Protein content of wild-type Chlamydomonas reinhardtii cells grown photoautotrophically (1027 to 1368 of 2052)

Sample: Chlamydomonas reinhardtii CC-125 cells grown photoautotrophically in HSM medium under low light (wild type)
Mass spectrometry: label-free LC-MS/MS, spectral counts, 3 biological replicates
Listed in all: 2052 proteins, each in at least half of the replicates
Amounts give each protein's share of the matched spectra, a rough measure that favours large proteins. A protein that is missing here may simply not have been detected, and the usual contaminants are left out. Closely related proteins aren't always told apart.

gene	protein	share (%)
CHLRE_13g562550v5	NADPH:adrenodoxin oxidoreductase, mitochondrial	0.022
CHLRE_03g207700v5	Uncharacterized protein	0.022
CHLRE_07g323600v5	DUF3119 family protein	0.022
CHLRE_11g467778v5	uracil phosphoribosyltransferase	0.022
Cre12.g561550.t1.2		0.022
CHLRE_16g669650v5	Uncharacterized protein	0.022
CHLRE_02g087150v5	Uncharacterized protein	0.022
CHLRE_12g536800v5	Uncharacterized protein	0.022
YPTC5	GTP-binding protein YPTC5	0.022
CHLRE_08g366400v5	Ubiquitin receptor RAD23	0.022
CHLRE_03g156750v5	T-complex protein 1 subunit epsilon	0.022
CHLRE_09g389912v5	Phospholipase A-2-activating protein	0.022
CHLRE_09g395350v5	Uncharacterized protein	0.022
CHLRE_06g275650v5	Uncharacterized protein	0.022
CHLRE_01g026900v5	FAD-binding domain-containing protein	0.022
CHLRE_07g319100v5	Prostaglandin E synthase 2	0.022
CHLRE_03g156250v5	Ysc84 actin-binding domain-containing protein	0.022
CHLRE_10g423500v5	heme oxygenase (biliverdin-producing)	0.022
CHLRE_04g218150v5	protein-serine/threonine phosphatase	0.022
CHLRE_16g682725v5	Uncharacterized protein	0.022
CHLRE_07g329700v5	AAA+ ATPase domain-containing protein	0.022
ch3-II	Histone H3 type 2	0.022
CHLRE_03g169850v5	cysteine--tRNA ligase	0.022
CHLRE_07g349350v5	Uncharacterized protein	0.022
CHLRE_01g035350v5	enoyl-[acyl-carrier-protein] reductase	0.022
CHLRE_07g355600v5	Thioredoxin reductase	0.022
CHLRE_07g332450v5	Thiamine pyrimidine synthase	0.022
CHLRE_17g696850v5	HVA22-like protein	0.022
CHLRE_09g406200v5	proline--tRNA ligase	0.022
CHLRE_05g232750v5	non-specific serine/threonine protein kinase	0.022
CHLRE_09g388850v5	Calcium-transporting ATPase	0.022
CHLRE_03g145727v5	tyrosine--tRNA ligase	0.022
CHLRE_09g388750v5	SAC domain-containing protein	0.022
CHLRE_17g734400v5	Cullin family profile domain-containing protein	0.022
CHLRE_16g672385v5	histidinol-phosphate transaminase	0.022
CHLRE_16g695050v5	Uncharacterized protein	0.022
CHLRE_13g573400v5	Uncharacterized protein	0.022
CHLRE_06g257950v5	Aspartate aminotransferase	0.022
CHLRE_09g390986v5	Aminoacyl-transfer RNA synthetases class-II family profile domain-containing protein	0.022
CHLRE_02g078507v5	Uncharacterized protein	0.022
CHLRE_06g290350v5	Uncharacterized protein	0.021
CHLRE_17g728100v5	Peptidase M20 dimerisation domain-containing protein	0.021
CHLRE_16g684750v5	NADP-dependent oxidoreductase domain-containing protein	0.021
CHLRE_02g077750v5	Flagellar associated protein	0.021
CHLRE_02g117500v5	hexokinase	0.021
CHLRE_14g631900v5	EndoU domain-containing protein	0.021
Cre08.g364650.t1.1		0.021
CHLRE_12g496750v5	NADH:ubiquinone oxidoreductase subunit 8	0.02
CHLRE_03g181500v5	4-alpha-glucanotransferase	0.02
CHLRE_17g737250v5	Elongation factor Tu, chloroplastic	0.02
CHLRE_11g467617v5	Uncharacterized protein	0.02
CHLRE_02g086600v5	Uncharacterized protein	0.02
CHLRE_02g098250v5	DUF2470 domain-containing protein	0.02
CHLRE_09g408200v5	Uncharacterized protein	0.02
CHLRE_05g237700v5	Nucleolar protein 10	0.02
CHLRE_05g242350v5	P-type Ca(2+) transporter	0.02
CHLRE_15g636050v5	TPM domain-containing protein	0.02
CHLRE_08g358540v5	YdbS-like PH domain-containing protein	0.02
CHLRE_12g497850v5	Uncharacterized protein	0.02
CHLRE_12g561000v5	PPIase cyclophilin-type domain-containing protein	0.02
CHLRE_06g262100v5	glutathione-disulfide reductase	0.02
CHLRE_03g167051v5	glutaminase	0.02
CHLRE_09g410600v5	protein-serine/threonine phosphatase	0.02
CHLRE_07g342350v5	Phosphodiesterase	0.02
CHLRE_06g278256v5	Uncharacterized protein	0.02
CHLRE_02g088850v5	6,7-dimethyl-8-ribityllumazine synthase	0.02
CHLRE_06g306850v5	RNA helicase	0.02
CHLRE_01g014000v5	Uncharacterized protein	0.02
CHLRE_01g017600v5	Pyrrolo-quinoline quinone repeat domain-containing protein	0.02
CHLRE_10g460050v5	Chloroplast Flu-like protein long form	0.02
CHLRE_06g286250v5	Mitochondrial carrier protein	0.02
CHLRE_12g541400v5	Ysc84 actin-binding domain-containing protein	0.02
CHLRE_02g092350v5	Uncharacterized protein	0.02
CHLRE_11g468950v5	Complex III subunit 9	0.02
CHLRE_08g378150v5	Glucose-6-phosphate 1-dehydrogenase	0.02
CHLRE_02g073700v5	Uroporphyrinogen decarboxylase	0.02
CHLRE_12g503550v5	2-C-methyl-D-erythritol 2,4-cyclodiphosphate synthase	0.02
CHLRE_08g368700v5	SET domain-containing protein	0.02
CHLRE_03g148950v5	S1 motif domain-containing protein	0.02
CHLRE_16g690500v5	H/ACA ribonucleoprotein complex subunit 2	0.02
CHLRE_07g344600v5	D-3-phosphoglycerate dehydrogenase	0.02
IFT172	Intraflagellar transport protein 172	0.02
CHLRE_16g674950v5	Amine oxidase domain-containing protein	0.02
CHLRE_02g143307v5	Clp ATPase C-terminal domain-containing protein	0.02
CHLRE_09g398993v5	4-hydroxyphenylpyruvate dioxygenase	0.02
CHLRE_06g278225v5	Uncharacterized protein	0.02
CHLRE_06g278195v5	Uncharacterized protein	0.02
CHLRE_01g055420v5	Serine/threonine-protein phosphatase 2A 55 kDa regulatory subunit B	0.02
CHLRE_03g177200v5	RRM domain-containing protein	0.02
CHLRE_09g402300v5	Uncharacterized protein	0.02
CHLRE_17g742300v5	glutathione transferase	0.02
CHLRE_16g676650v5	AP-1 complex subunit gamma	0.02
CHLRE_06g303300v5	Peptidyl-prolyl cis-trans isomerase CYP38-like PsbQ-like domain-containing protein	0.02
CHLRE_14g614100v5	Dolichyl-diphosphooligosaccharide--protein glycosyltransferase 48 kDa subunit	0.02
CHLRE_12g527550v5	Uncharacterized protein	0.02
CHLRE_03g201100v5	AAA+ ATPase domain-containing protein	0.02
CHLRE_13g607050v5	Sulfurtransferase	0.019
Cre06.g251600.t1.2		0.019
CHLRE_17g721300v5	Uncharacterized protein	0.019
CHLRE_13g607000v5	Peptidase M20 dimerisation domain-containing protein	0.019
CHLRE_02g097400v5	Eukaryotic translation initiation factor 5A	0.019
CHLRE_10g442700v5	RuvB-like helicase	0.019
CHLRE_01g047550v5	Uncharacterized protein	0.019
CHLRE_06g278188v5	NADH dehydrogenase [ubiquinone] 1 beta subcomplex subunit 7	0.019
CHLRE_03g195650v5	Small ribosomal subunit protein uS10 domain-containing protein	0.019
CHLRE_13g567600v5	Uncharacterized protein	0.019
CHLRE_05g243050v5	Thioredoxin domain-containing protein	0.019
CHLRE_03g183400v5	Uncharacterized protein	0.019
CHLRE_10g456000v5	NAD(P)H dehydrogenase (quinone)	0.019
CHLRE_09g391097v5	Large ribosomal subunit protein eL24-related N-terminal domain-containing protein	0.019
CHLRE_12g541800v5	Prolyl endopeptidase	0.018
Cre01.g052250.t1.2		0.018
CHLRE_04g218100v5	Uncharacterized protein	0.018
CHLRE_07g326800v5	Serine/threonine-protein phosphatase 5	0.018
CHLRE_12g549852v5	Uncharacterized protein	0.018
CHLRE_06g259850v5	Uncharacterized protein	0.018
CHLRE_10g446350v5	PsbP C-terminal domain-containing protein	0.018
CHLRE_02g116500v5	Carboxypeptidase	0.018
CHLRE_12g507400v5	Long-chain-fatty-acid--CoA ligase	0.018
CHLRE_12g493950v5	Uncharacterized protein	0.018
CHLRE_04g221250v5	Uncharacterized protein	0.018
CHLRE_02g083600v5	Obg-like ATPase 1	0.018
CHLRE_12g502200v5	Translation initiation factor eIF2B subunit epsilon	0.018
CHLRE_12g492300v5	NADH:ubiquinone oxidoreductase subunit 10	0.018
CHLRE_10g422300v5	thioredoxin-dependent peroxiredoxin	0.018
CHLRE_16g673729v5	Uncharacterized protein	0.018
PSAE	Photosystem I reaction center subunit IV, chloroplastic	0.018
CHLRE_11g467712v5	CBM20 domain-containing protein	0.018
CHLRE_11g467759v5	Uncharacterized protein	0.018
CHLRE_17g731850v5	2,4-dienoyl-CoA reductase [(3E)-enoyl-CoA-producing]	0.018
CHLRE_12g504200v5	Uncharacterized protein	0.018
NP_958392.1_35	ribosomal protein S18	0.018
CHLRE_09g393650v5	Protein kinase domain-containing protein	0.018
CHLRE_06g284550v5	NusG-like N-terminal domain-containing protein	0.018
CHLRE_09g386200v5	RNA-editing substrate-binding complex 6 protein domain-containing protein	0.018
CHLRE_09g410250v5	Uncharacterized protein	0.018
CHLRE_12g486100v5	ATP-dependent Clp protease proteolytic subunit	0.018
Cre06.g253350.t1.2		0.018
ARSA2	ATPase ARSA2	0.018
CHLRE_16g691800v5	Flavodoxin-like domain-containing protein	0.018
CHLRE_08g378750v5	Uncharacterized protein	0.018
CHLRE_17g723250v5	Uncharacterized protein	0.018
CHLRE_12g494100v5	Uncharacterized protein	0.018
CHLRE_05g246900v5	Sulfocyanin-like C-terminal domain-containing protein	0.018
CHLRE_06g251450v5	Quinolinate synthase, chloroplastic	0.018
PETF	Ferredoxin, chloroplastic	0.018
CHLRE_06g300550v5	Uncharacterized protein	0.018
Cre07.g357200.t1.2		0.018
CHLRE_09g403900v5	HNH nuclease domain-containing protein	0.018
CHLRE_12g558700v5	Nucleoside diphosphate kinase	0.018
CHLRE_02g077350v5	Histidinol dehydrogenase, chloroplastic	0.018
CHLRE_10g428050v5	Uncharacterized protein	0.018
FLA10	Kinesin-like protein FLA10	0.018
CHLRE_17g734516v5	Uncharacterized protein	0.018
CHLRE_16g694400v5	Mce/MlaD domain-containing protein	0.018
CHLRE_17g724350v5	Proteasome subunit alpha type	0.018
CHLRE_12g495300v5	1-(5-phosphoribosyl)-5-[(5-phosphoribosylamino)methylideneamino] imidazole-4-carboxamide isomerase HISN3, chloroplastic	0.018
CHLRE_16g678851v5	PsbP C-terminal domain-containing protein	0.018
CHLRE_06g278221v5	Uncharacterized protein	0.018
CHLRE_10g444800v5	Uncharacterized protein	0.018
CHLRE_16g658650v5	Myosin heavy chain	0.018
CHLRE_01g024350v5	Transmembrane 9 superfamily member	0.018
CHLRE_01g029650v5	Vacuolar protein sorting-associated protein 35	0.018
CHLRE_04g220200v5	RCK N-terminal domain-containing protein	0.018
CHLRE_16g689871v5	isoleucine--tRNA ligase	0.018
CHLRE_01g014350v5	Glutaredoxin-dependent peroxiredoxin	0.018
CHLRE_17g720450v5	Uncharacterized protein	0.018
CHLRE_12g517400v5	Uncharacterized protein	0.018
CHLRE_01g054150v5	Thioredoxin reductase	0.017
CHLRE_07g339050v5	Uncharacterized protein	0.017
CHLRE_04g219950v5	RRM domain-containing protein	0.017
CHLRE_09g396326v5	GYF domain-containing protein	0.017
CHLRE_02g099150v5	Uncharacterized protein	0.017
CHLRE_16g679500v5	NADH:ubiquinone oxidoreductase B8 subunit	0.017
CHLRE_16g673550v5	Methylthioribose-1-phosphate isomerase	0.017
Cre01.g066552.t1.1		0.017
CHLRE_06g302850v5	DUF7798 domain-containing protein	0.017
CHLRE_17g729150v5	RRM domain-containing protein	0.017
CHLRE_01g016528v5	Probable bifunctional methylthioribulose-1-phosphate dehydratase/enolase-phosphatase E1	0.017
Cre13.g605150.t1.2		0.017
CHLRE_06g302700v5	Uncharacterized protein	0.017
CHLRE_04g216902v5	Dynein assembly factor with WD repeat domains 1	0.017
CHLRE_02g142800v5	Uncharacterized protein	0.017
CHLRE_02g073650v5	Pre-mRNA-processing factor 19	0.017
CHLRE_10g422000v5	tRNA (guanine(26)-N(2))-dimethyltransferase	0.017
CHLRE_09g400050v5	Uncharacterized protein	0.017
CHLRE_08g358556v5	Uncharacterized protein	0.017
CHLRE_12g523300v5	Dolichyl-diphosphooligosaccharide--protein glycosyltransferase subunit 1	0.017
CHLRE_07g352850v5	Uncharacterized protein	0.017
CHLRE_03g172850v5	Cysteine synthase	0.017
CHLRE_03g189500v5	Uncharacterized protein	0.017
CHLRE_08g358548v5	Uncharacterized protein	0.017
CHLRE_09g393136v5	ENTH domain-containing protein	0.017
CHLRE_03g165700v5	pyruvate decarboxylase	0.017
CHLRE_12g524300v5	Uncharacterized protein	0.017
CHLRE_16g689087v5	Reticulon-like protein	0.017
CHLRE_01g058886v5	Uncharacterized protein	0.017
CHLRE_12g558650v5	Translation initiation factor eIF2B subunit delta	0.017
CHLRE_06g263300v5	Peroxisomal biogenesis factor 11	0.017
CHLRE_11g476200v5	C3H1-type domain-containing protein	0.017
CHLRE_07g328150v5	protein disulfide-isomerase	0.017
CHLRE_09g400627v5	Coenzyme Q-binding protein COQ10 START domain-containing protein	0.017
CFAP20	Cilia- and flagella-associated protein 20	0.017
Cre06.g252550.t1.1		0.017
CHLRE_16g666050v5	Saccharopine dehydrogenase NADP binding domain-containing protein	0.017
CHLRE_03g145647v5	Uncharacterized protein	0.017
CHLRE_01g054800v5	Paladin	0.016
CHLRE_01g007850v5	Uncharacterized protein	0.016
CHLRE_02g141100v5	Uncharacterized protein	0.016
CHLRE_09g396800v5	Uncharacterized protein	0.016
CHLRE_16g685573v5	Uncharacterized protein	0.016
CHLRE_12g511850v5	Protein kinase domain-containing protein	0.016
CHLRE_16g668600v5	PDZ domain-containing protein	0.016
CHLRE_16g673700v5	Bms1-type G domain-containing protein	0.016
CHLRE_16g666550v5	Uncharacterized protein	0.016
NP_958426.1_69	chloroplast RNA polymerase beta' chain	0.016
CHLRE_14g632000v5	GrpE protein homolog	0.016
CHLRE_14g626500v5	Uncharacterized protein	0.016
CHLRE_14g611150v5	Sm protein B	0.016
CHLRE_13g584200v5	Uncharacterized protein	0.016
CHLRE_15g636750v5	Glutathione S-transferase	0.016
CHLRE_07g336200v5	ubiquitinyl hydrolase 1	0.016
CHLRE_02g098850v5	FAD/NAD(P)-binding domain-containing protein	0.016
CHLRE_12g524600v5	AB hydrolase-1 domain-containing protein	0.016
CHLRE_01g039350v5	NADPH--hemoprotein reductase	0.016
CHLRE_17g708300v5	PCI domain-containing protein	0.016
CHLRE_03g182950v5	RNA helicase	0.016
CHLRE_17g715300v5	Polycystin cation channel PKD1/PKD2 domain-containing protein	0.016
CHLRE_16g688850v5	Major facilitator superfamily (MFS) profile domain-containing protein	0.016
CHLRE_13g578150v5	4-hydroxy-4-methyl-2-oxoglutarate aldolase	0.016
CHLRE_01g071662v5	Acetyl-coenzyme A synthetase	0.016
CHLRE_03g155001v5	isoamylase	0.016
CHLRE_01g025250v5	riboflavin kinase	0.016
CHLRE_01g038850v5	Uncharacterized protein	0.016
CHLRE_17g702900v5	GPR1/FUN34/yaaH family protein	0.016
CHLRE_12g507550v5	Uncharacterized protein	0.016
CHLRE_11g477625v5	magnesium chelatase	0.016
CHLRE_11g469150v5	Uncharacterized protein	0.016
CHLRE_09g392500v5	BAR domain-containing protein	0.016
CHLRE_08g362650v5	Uncharacterized protein	0.016
RSP1	Flagellar radial spoke protein 1	0.016
CHLRE_02g088400v5	PDZ domain-containing protein	0.015
CHLRE_13g602350v5	indole-3-glycerol-phosphate synthase	0.015
Cre06.g257000.t1.2		0.015
CHLRE_09g395650v5	Rieske-like [2Fe-2S] domain-containing protein	0.015
CHLRE_12g555150v5	Putative NADH:ubiquinone oxidoreductase 17.8 kDa subunit	0.015
CHLRE_08g384900v5	Protein kinase domain-containing protein	0.015
CHLRE_14g627488v5	Uncharacterized protein	0.015
CHLRE_01g062172v5	Histone H2B	0.015
PSAK	Photosystem I reaction center subunit psaK, chloroplastic	0.015
CHLRE_03g182800v5	alanine--glyoxylate transaminase	0.015
CHLRE_02g079800v5	Uncharacterized protein	0.015
CHLRE_13g577850v5	Uncharacterized protein	0.015
CHLRE_02g073750v5	Kinesin-like protein	0.015
CHLRE_12g534700v5	peptidylprolyl isomerase	0.015
CHLRE_03g156050v5	Ribosome-recycling factor, chloroplastic	0.015
CHLRE_07g344350v5	signal peptidase I	0.015
Cre07.g341600.t1.2		0.015
CHLRE_03g164300v5	Uncharacterized protein	0.015
CHLRE_15g641000v5	RanBD1 domain-containing protein	0.015
CHLRE_16g687200v5	Uncharacterized protein	0.015
CHLRE_06g251650v5	SPX domain-containing protein	0.015
CHLRE_08g378050v5	Mitochondrial NADH:ubiquinone oxidoreductase 16 kDa subunit	0.015
CHLRE_01g027550v5	Cytochrome P450	0.015
CHLRE_02g146250v5	cysteine desulfurase	0.015
CHLRE_13g585000v5	Methanethiol oxidase	0.015
CHLRE_17g709850v5	Probable acetate kinase	0.015
CHLRE_09g408851v5	Uncharacterized protein	0.015
CHLRE_06g278169v5	Uncharacterized protein	0.015
CHLRE_10g447100v5	Mitochondrial glycoprotein	0.015
CHLRE_07g352650v5	RRM domain-containing protein	0.015
CHLRE_10g466650v5	EF-hand domain-containing protein	0.015
CHLRE_17g702950v5	GPR1/FUN34/yaaH family protein	0.015
CHLRE_12g549100v5	RRM domain-containing protein	0.015
NP_958394.1_37	photosystem I assembly protein Ycf4	0.015
CHLRE_10g461900v5	NADP-dependent oxidoreductase domain-containing protein	0.015
CHLRE_06g249250v5	Ribosomal protein eL8/eL30/eS12/Gadd45 domain-containing protein	0.015
CHLRE_08g368450v5	Ribophorin II	0.015
CHLRE_10g459400v5	Uncharacterized protein	0.015
CHLRE_03g176250v5	V-type proton ATPase subunit	0.015
CHLRE_12g494350v5	Transmembrane 9 superfamily member	0.015
CHLRE_02g095146v5	Uncharacterized protein	0.015
CHLRE_11g481000v5	Protein kinase domain-containing protein	0.015
CHLRE_02g076300v5	Uroporphyrinogen decarboxylase	0.015
CHLRE_12g487100v5	methionine--tRNA ligase	0.015
CHLRE_03g149250v5	Isocitrate lyase	0.015
CHLRE_17g727700v5	RNA helicase	0.014
CHLRE_06g285250v5	Chlorophyll a-b binding protein, chloroplastic	0.014
CHLRE_06g279850v5	NAD(P)-binding domain-containing protein	0.014
CHLRE_05g230850v5	Uncharacterized protein	0.014
CHLRE_06g308900v5	Bacterial surface antigen (D15) domain-containing protein	0.014
CHLRE_19g750847v5	Band 7 domain-containing protein	0.014
CHLRE_02g142266v5	CYP97A5	0.014
CHLRE_06g262850v5	Uncharacterized protein	0.014
CHLRE_12g501050v5	Aldehyde dehydrogenase domain-containing protein	0.014
CHLRE_12g533050v5	CP-type G domain-containing protein	0.014
CHLRE_09g391949v5	Splicing factor U2af large subunit	0.014
CHLRE_09g416800v5	Uncharacterized protein	0.014
CHLRE_09g397549v5	GBF-interacting protein 1 N-terminal domain-containing protein	0.014
CHLRE_01g004350v5	BRO1 domain-containing protein	0.014
CHLRE_06g296250v5	Lysine--tRNA ligase	0.014
CHLRE_10g423250v5	Malate dehydrogenase	0.014
CHLRE_02g145050v5	GHMP kinase N-terminal domain-containing protein	0.014
CHLRE_09g389150v5	Uncharacterized protein	0.014
CHLRE_10g445050v5	RCK C-terminal domain-containing protein	0.014
CHLRE_06g250450v5	Uncharacterized protein	0.014
CHLRE_07g335200v5	Elongation factor Tu, chloroplastic	0.014
CHLRE_06g273413v5	SAM-dependent MTase RsmB/NOP-type domain-containing protein	0.014
CHLRE_06g251000v5	Uncharacterized protein	0.014
CHLRE_08g375200v5	EF-hand domain-containing protein	0.014
CHLRE_10g439550v5	Oxidation resistance protein 1	0.014
CHLRE_06g260950v5	Uncharacterized protein	0.014
CHLRE_13g578100v5	Uncharacterized protein	0.014
CHLRE_09g414200v5	Uncharacterized protein	0.013
CHLRE_14g627850v5	4-hydroxy-tetrahydrodipicolinate reductase	0.013
CHLRE_16g657550v5	Uncharacterized protein	0.013
CHLRE_06g263200v5	Uncharacterized protein	0.013
CHLRE_01g045902v5	MIP18 family-like domain-containing protein	0.013
P05434	Caltractin	0.013
CHLRE_03g169900v5	CR008 protein	0.013
CHLRE_12g554850v5	Uncharacterized protein	0.013
CHLRE_11g467755v5	NAD(P)-binding domain-containing protein	0.013
CHLRE_01g004900v5	DJ-1/PfpI domain-containing protein	0.013
CHLRE_03g185250v5	Starch synthase, chloroplastic/amyloplastic	0.013
Cre07.g342150.t1.2		0.013
NP_958389.1_32	RNA polymerase alpha subunit	0.013
CHLRE_16g683793v5	Pescadillo homolog	0.013
CHLRE_16g661350v5	Rubisco LSMT substrate-binding domain-containing protein	0.013
CHLRE_09g393900v5	GTP cyclohydrolase II	0.013
CHLRE_07g347100v5	glucose-6-phosphate 1-epimerase	0.013
CHLRE_09g394510v5	CBM20 domain-containing protein	0.013
CHLRE_13g579550v5	Uncharacterized protein	0.013
CHLRE_05g241450v5	SRP54-type proteins GTP-binding domain-containing protein	0.013
CHLRE_07g339700v5	Uncharacterized protein	0.013
CHLRE_11g468359v5	Pherophorin domain-containing protein	0.013
CHLRE_26g756747v5	Uncharacterized protein	0.013
CHLRE_03g193700v5	AB hydrolase-1 domain-containing protein	0.013
CHLRE_05g234651v5	Glucose-6-phosphate 1-epimerase	0.013
CHLRE_16g662300v5	Sm domain-containing protein	0.013
CHLRE_13g608000v5	NAD(P)-binding domain-containing protein	0.013
CHLRE_16g692800v5	NADP-dependent oxidoreductase domain-containing protein	0.013
CHLRE_07g345500v5	Uncharacterized protein	0.013